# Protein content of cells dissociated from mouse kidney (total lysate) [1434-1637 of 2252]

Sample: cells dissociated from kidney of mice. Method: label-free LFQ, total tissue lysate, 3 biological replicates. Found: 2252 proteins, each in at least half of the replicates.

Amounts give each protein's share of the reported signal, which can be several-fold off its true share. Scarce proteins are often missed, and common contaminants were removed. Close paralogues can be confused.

Aimp1: 23 ppm; Arpc5: 23 ppm; Ssbp1: 23 ppm; Hpcal1: 23 ppm; Ttc38: 22 ppm; Neu1: 22 ppm; Acyp2: 22 ppm; Mpv17l: 22 ppm; Ghitm: 22 ppm; Adck5: 22 ppm; Ddx5: 22 ppm; Adss2: 22 ppm; Hist1h2bp/H2bc12/H2bc4/…: 22 ppm; Dnaja1: 22 ppm; Pigs: 22 ppm; Prkar2b: 22 ppm; Ears2: 22 ppm; Ptgs1: 22 ppm; Mrpl10: 22 ppm; Snd1: 22 ppm; Lamtor1: 22 ppm.
Psmd12: 22 ppm; Uso1: 22 ppm; Adck1: 22 ppm; Psmb3: 22 ppm; Golga2: 22 ppm, seen in 2 of 3; Cyp21: 22 ppm; Mrpl40: 22 ppm; Atp6ap1: 22 ppm; Scfd1: 22 ppm; Cd82: 22 ppm; Cox20: 22 ppm, seen in 2 of 3; Tmem143: 22 ppm; Chmp6: 22 ppm; Ywhag: 22 ppm; Nedd8: 21 ppm; Usp5: 21 ppm; Fth1: 21 ppm; Cpne3: 21 ppm; Pptc7: 21 ppm; Ptpra: 21 ppm; Psmc1: 21 ppm.
Psmb1: 21 ppm; Ap2b1: 21 ppm; Tefm: 21 ppm; Nipsnap3b: 21 ppm; Pafah1b1: 21 ppm; Adpgk: 21 ppm; Stx3: 21 ppm; Keap1: 21 ppm, seen in 2 of 3; Sec11a: 21 ppm, seen in 2 of 3; Cmpk2: 21 ppm; Mrpl55: 21 ppm; Vamp3: 21 ppm; Pnpla8: 21 ppm; Sorl1: 21 ppm; Arpc3: 21 ppm; Pon2: 21 ppm; Eif3i: 21 ppm; Pals2: 21 ppm; Ctnnd1: 21 ppm; Impa1: 21 ppm; Adprs: 21 ppm.
Fmc1: 20 ppm; Pycr2: 20 ppm; Galns: 20 ppm; Rnh1: 20 ppm; Qrsl1: 20 ppm; Pgm3: 20 ppm; Plpp1: 20 ppm; Ceacam1: 20 ppm; Fbp2: 20 ppm; Sdf2l1: 20 ppm; Sec63: 20 ppm; Prkar2a: 20 ppm; Fcgrt: 20 ppm; Uroc1: 20 ppm; Wbp2: 20 ppm, seen in 2 of 3; Ehd3: 20 ppm; Atic: 20 ppm; Slc22a13: 20 ppm; Tamm41: 20 ppm; Mtpap: 20 ppm; Psmd11: 20 ppm.
Cdc42: 20 ppm; Psmb6: 20 ppm; Csad: 20 ppm; Marchf5: 20 ppm; Mesd: 20 ppm; Mrps11: 19 ppm; Mrpl33: 19 ppm; Rras2: 19 ppm; Cmc1: 19 ppm; Epb41l1: 19 ppm; Afg3l1: 19 ppm; Rtcb: 19 ppm; Abhd12: 19 ppm; Pgls: 19 ppm; Uqcc1: 19 ppm; Maip1: 19 ppm; Sec23a: 19 ppm; Gorasp2: 19 ppm, seen in 2 of 3; Hccs: 19 ppm; Nif3l1: 19 ppm; Nucb2: 19 ppm.
Hsph1: 19 ppm; Snx4: 19 ppm; Slc2a1: 19 ppm; Tmbim6: 19 ppm; Slc25a23: 19 ppm; Eif3m: 19 ppm; Man2b1: 19 ppm; Tpd52: 18 ppm; Apoh: 18 ppm; Eif3a: 18 ppm; Pitpnb: 18 ppm; Emc7: 18 ppm; Pura: 18 ppm; Dhrs3: 18 ppm; Aup1: 18 ppm; P4ha1: 18 ppm; Clcc1: 18 ppm; Hnrnpul2: 18 ppm; Galk1: 18 ppm; Slc25a32: 18 ppm; Timmdc1: 18 ppm.
Wars1: 18 ppm; Selenot: 18 ppm; Pofut1: 18 ppm; Timm17b: 18 ppm; Npc2: 18 ppm; Klhdc7a: 18 ppm; Guk1: 18 ppm; Thnsl1: 18 ppm; Mtif3: 18 ppm; Napg: 18 ppm; Iyd: 18 ppm; Psmd9: 18 ppm; Mtpn: 18 ppm; Acp1: 18 ppm; Tmem43: 18 ppm; Tmem30a: 18 ppm; Mat2b: 18 ppm; Slc25a19: 18 ppm; Lias: 18 ppm; Slc7a9: 18 ppm; Tnfaip8: 18 ppm.
Rps17: 18 ppm; Hspa1a/Hspa1b: 17 ppm; Insr: 17 ppm; Rab35: 17 ppm, seen in 2 of 3; Ndrg3: 17 ppm, seen in 2 of 3; Ola1: 17 ppm; Npepl1: 17 ppm; Gns: 17 ppm, seen in 2 of 3; Gc: 17 ppm; Ahcyl1: 17 ppm; Sirt4: 17 ppm; Pdcd10: 17 ppm; Psmc4: 17 ppm; Man2a1: 17 ppm; Ahsg: 17 ppm; Apoa1: 17 ppm; Nagk: 17 ppm; Mrpl20: 17 ppm; Glg1: 17 ppm; Sod3: 17 ppm; Ndufaf2: 17 ppm, seen in 2 of 3.
Kif5b: 17 ppm; Mapk1: 17 ppm, seen in 2 of 3; Cyp20a1: 17 ppm; Cmc2: 17 ppm; Lamtor3: 17 ppm, seen in 2 of 3; Rab5b: 16 ppm; Sec23b: 16 ppm; Eif3b: 16 ppm; Vnn1: 16 ppm; Gusb: 16 ppm; Rpl11: 16 ppm; Septin7: 16 ppm; Mrpl27: 16 ppm; Copg1: 16 ppm; Pdzk1ip1: 16 ppm; Fabp5: 16 ppm; Psma5: 16 ppm; Lman2l: 16 ppm; Ccdc127: 16 ppm; Mrpl35: 16 ppm; Lamtor2: 16 ppm.
Hax1: 16 ppm; Psmd6: 16 ppm; Endod1: 16 ppm; Capns1: 16 ppm; Kl: 16 ppm; Blmh: 16 ppm; Uqcc2: 16 ppm; Rdh10: 16 ppm; Prpsap1: 16 ppm, seen in 2 of 3; Htatip2: 16 ppm; Armc1: 16 ppm; Plscr2: 16 ppm; Mrps6: 15 ppm; Eif4e: 15 ppm; Hsd3b2: 15 ppm.